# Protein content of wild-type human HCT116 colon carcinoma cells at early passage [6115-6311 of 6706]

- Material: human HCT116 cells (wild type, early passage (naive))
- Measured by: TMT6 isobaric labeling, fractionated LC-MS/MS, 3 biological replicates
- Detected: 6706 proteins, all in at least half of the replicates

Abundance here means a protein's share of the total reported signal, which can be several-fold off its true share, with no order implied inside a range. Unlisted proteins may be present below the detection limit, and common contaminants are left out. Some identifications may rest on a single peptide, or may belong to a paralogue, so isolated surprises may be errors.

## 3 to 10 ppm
Gene	Protein
A0A087WUV9	S-adenosyl-L-methionine-dependent tRNA 4-demethylwyosine synthase
AASS	Alpha-aminoadipic semialdehyde synthase, mitochondrial
ABAT	4-aminobutyrate aminotransferase, mitochondrial
ABCA2	ATP-binding cassette sub-family A member 2
ABCC5	ATP-binding cassette sub-family C member 5
ABL1	Tyrosine-protein kinase ABL1
ADGRL1	Adhesion G protein-coupled receptor L1
ALKBH3	Alpha-ketoglutarate-dependent dioxygenase alkB homolog 3
ANKRD13A	Ankyrin repeat domain-containing protein 13A
AP3B2	AP-3 complex subunit beta-2
AP5B1	AP-5 complex subunit beta-1
ARL15	ADP-ribosylation factor-like protein 15
ASXL1	Polycomb group protein ASXL1
ATF6	Cyclic AMP-dependent transcription factor ATF-6 alpha
ATF7-NPFF	ATF7-NPFF readthrough
B3GALT6	Beta-1,3-galactosyltransferase 6
BABAM1	BRISC and BRCA1-A complex member 1
BACC1	Chromatin complexes subunit BAP18
BAD	Bcl2-associated agonist of cell death
BCL7C	B-cell CLL/lymphoma 7 protein family member C
BEND3	BEN domain-containing protein 3
C11ORF57	NKAP domain containing 1
C1GALT1	Glycoprotein-N-acetylgalactosamine 3-beta-galactosyltransferase 1
CASP8AP2	CASP8-associated protein 2
CBR3	Carbonyl reductase [NADPH] 3
CCM2	Cerebral cavernous malformations 2 protein
CDC45	Cell division control protein 45 homolog
CENPN	Centromere protein N
CEPT1	Choline/ethanolaminephosphotransferase 1
CHCHD1	Small ribosomal subunit protein mS37
CHD9	Chromodomain-helicase-DNA-binding protein 9
CHN1	N-chimaerin
CNNM4	Metal transporter CNNM4
CNOT6L	CCR4-NOT transcription complex subunit 6-like
COQ2	4-hydroxybenzoate polyprenyltransferase, mitochondrial
CPSF4	Cleavage and polyadenylation-specificity factor subunit 4
CRAT	Carnitine O-acetyltransferase
CST6	Cystatin-M
CTDNEP1	CTD nuclear envelope phosphatase 1
CUL7	Cullin-7
CYB561A3	Cytochrome b ascorbate-dependent protein 3
DCTPP1	dCTP pyrophosphatase 1
DIABLO	Diablo IAP-binding mitochondrial protein
DIP2A	Disco-interacting protein 2 homolog A
DNMT3B	DNA (cytosine-5)-methyltransferase 3B
DPAGT1	UDP-N-acetylglucosamine--dolichyl-phosphate N-acetylglucosaminephosphotransferase
DSCR3	Down syndrome critical region protein 3
E4F1	Transcription factor E4F1
EEF1AKMT1	EEF1A lysine methyltransferase 1
EVI5L	EVI5-like protein
FAM73A	Mitoguardin-1
FAM98C	Protein FAM98C
FLCN	Folliculin
FXN	Frataxin, mitochondrial
GATAD1	GATA zinc finger domain-containing protein 1
GDPGP1	GDP-D-glucose phosphorylase 1
GNPTG	N-acetylglucosamine-1-phosphotransferase subunit gamma
GPR107	G protein-coupled receptor 107, isoform CRA_c
GRAMD1A	GRAM domain-containing protein 1A
HFE	Hereditary hemochromatosis protein
HUS1	Checkpoint protein HUS1
ICAM1	Intercellular adhesion molecule 1
IFNGR1	Interferon gamma receptor 1
IFT57	Intraflagellar transport protein 57 homolog
IKZF5	Zinc finger protein Pegasus
INO80C	INO80 complex subunit C
IPP	Actin-binding protein IPP
ITM2C	Integral membrane protein 2C
ITPKA	Inositol-trisphosphate 3-kinase A
JAG2	Protein jagged-2
KANSL1	KAT8 regulatory NSL complex subunit 1
KAT5	Histone acetyltransferase KAT5
KCT2	Keratinocyte-associated transmembrane protein 2
KDM5A	Lysine-specific demethylase 5A
KIF5C	Kinesin heavy chain isoform 5C
KLHL20	Kelch-like protein 20
KRT20	Keratin, type I cytoskeletal 20
LCMT2	tRNA wybutosine-synthesizing protein 4
LIN7A	Protein lin-7 homolog A
LMBRD1	Lysosomal cobalamin transport escort protein LMBD1
LPIN2	Phosphatidate phosphatase LPIN2
LRRC45	Leucine-rich repeat-containing protein 45
LTBR	Tumor necrosis factor receptor superfamily member 3
LYSMD3	LysM and putative peptidoglycan-binding domain-containing protein 3
MAP3K11	Mitogen-activated protein kinase kinase kinase 11
MAP3K5	Mitogen-activated protein kinase kinase kinase 5
MAPK7	Mitogen-activated protein kinase 7
MAPKAP1	Target of rapamycin complex 2 subunit MAPKAP1
MAST2	Microtubule-associated serine/threonine-protein kinase 2
MCM8	DNA helicase MCM8
MEAK7	MTOR-associated protein MEAK7
MIER3	Mesoderm induction early response protein 3
MMP14	Matrix metalloproteinase-14
MMP15	Matrix metalloproteinase-15
MPP1	55 kDa erythrocyte membrane protein
MSC	Musculin
MTFMT	Methionyl-tRNA formyltransferase, mitochondrial
MTFR1	Mitochondrial fission regulator 1
MTMR4	Myotubularin-related protein 4
MYC	Myc proto-oncogene protein
NAPB	Beta-soluble NSF attachment protein
NAT1	Arylamine N-acetyltransferase 1
NBDY	Negative regulator of P-body association
NDUFB2	NADH dehydrogenase [ubiquinone] 1 beta subcomplex subunit 2, mitochondrial
NEK2	Serine/threonine-protein kinase Nek2
NEMP1	Nuclear envelope integral membrane protein 1
NIN	Ninein
NPRL3	Nitrogen permease regulator 3-like protein
NUDT16L1	Protein syndesmos
PCGF6	Polycomb group RING finger protein 6
PCMTD1	Protein-L-isoaspartate O-methyltransferase domain-containing protein 1
PDE4B	3',5'-cyclic-AMP phosphodiesterase 4B
PEX13	Peroxisomal membrane protein PEX13
PGS1	CDP-diacylglycerol--glycerol-3-phosphate 3-phosphatidyltransferase, mitochondrial
PHYKPL	5-phosphohydroxy-L-lysine phospho-lyase
PIK3CA	Phosphatidylinositol 4,5-bisphosphate 3-kinase catalytic subunit alpha isoform
PJA2	E3 ubiquitin-protein ligase Praja-2
PLAUR	Urokinase plasminogen activator surface receptor
PLEKHA7	Pleckstrin homology domain-containing family A member 7
POMGNT2	Protein O-linked-mannose beta-1,4-N-acetylglucosaminyltransferase 2
PPP1R35	Protein phosphatase 1 regulatory subunit 35
PPRC1	Peroxisome proliferator-activated receptor gamma coactivator-related protein 1
PRKCE	Protein kinase C epsilon type
PRMT9	Protein arginine N-methyltransferase 9
PSMB9	Proteasome subunit beta type
PSRC1	Proline/serine-rich coiled-coil protein 1
QSOX1	Sulfhydryl oxidase 1
RAB30	Ras-related protein Rab-30
RAB33B	Ras-related protein Rab-33B
RALGAPA2	Ral GTPase-activating protein subunit alpha-2
RAP2C	Ras-related protein Rap-2c
RBBP8	DNA endonuclease RBBP8
RBFA	Putative ribosome-binding factor A, mitochondrial
RCCD1	RCC1 domain-containing protein 1
RELL1	RELT-like protein 1
REXO1	RNA exonuclease 1 homolog
RGS3	Regulator of G-protein signaling 3
SATB2	DNA-binding protein SATB2
SCAP	Sterol regulatory element-binding protein cleavage-activating protein
SEPN1	Selenoprotein N
SERINC1	Serine incorporator 1
SHROOM1	Protein Shroom1
SKP2	S-phase kinase-associated protein 2
SLC17A5	Sialin
SLC27A3	Long-chain fatty acid transport protein 3
SLC30A1	Proton-coupled zinc antiporter SLC30A1
SLC30A3	Probable proton-coupled zinc antiporter SLC30A3
SNRK	SNF-related serine/threonine-protein kinase
SNX11	Sorting nexin-11
SNX33	Sorting nexin-33
SORBS1	Sorbin and SH3 domain-containing protein 1
SP1	Transcription factor Sp1
SPINDOC	Spindlin interactor and repressor of chromatin-binding protein
SSNA1	Microtubule nucleation factor SSNA1
SSSCA1	Sjoegren syndrome/scleroderma autoantigen 1
SSX2IP	Afadin- and alpha-actinin-binding protein
STAMBPL1	AMSH-like protease
STING1	Stimulator of interferon genes protein
SUMF1	Sulfatase-modifying factor 1
SURF2	Surfeit locus protein 2
SYAP1	Synapse-associated protein 1
SYNGR1	Synaptogyrin-1
TARS3	Threonine--tRNA ligase 2, cytoplasmic
TBL1X	F-box-like/WD repeat-containing protein TBL1X
TCEANC2	Transcription elongation factor A N-terminal and central domain-containing protein 2
TCIRG1	V-type proton ATPase 116 kDa subunit a 3
TDG	G/T mismatch-specific thymine DNA glycosylase
TICRR	Treslin
TIMM13	Mitochondrial import inner membrane translocase subunit Tim13
TMED1	Transmembrane emp24 domain-containing protein 1
TMEM184B	Transmembrane protein 184B
TMEM199	Transmembrane protein 199
TMEM97	Sigma intracellular receptor 2
TPCN1	Two pore calcium channel protein 1
TRAF6	TNF receptor-associated factor 6
TTC39A	HCG40295, isoform CRA_d
UBE2E2	Ubiquitin-conjugating enzyme E2 E2
UBQLN1	Ubiquilin-1
UEVLD	Ubiquitin-conjugating enzyme E2 variant 3
UPP1	Uridine phosphorylase 1
USP54	Ubiquitin carboxyl-terminal hydrolase 54
VEZT	Vezatin
VPS13A	Intermembrane lipid transfer protein VPS13A
XPR1	Solute carrier family 53 member 1
XXYLT1	Xyloside xylosyltransferase 1
XYLB	Xylulose kinase
YIPF1	Protein YIPF
ZFP64	Zinc finger protein 64
ZFYVE1	Zinc finger FYVE domain-containing protein 1
ZNF106	Zinc finger protein 106
ZNF121	Zinc finger protein 121
ZNF280D	Zinc finger protein 280D
ZNF317	Zinc finger protein 317
ZNF324	Zinc finger protein 324A
ZNF516	Zinc finger protein 516
ZNF740	Zinc finger protein 740
ZNF827	Zinc finger protein 827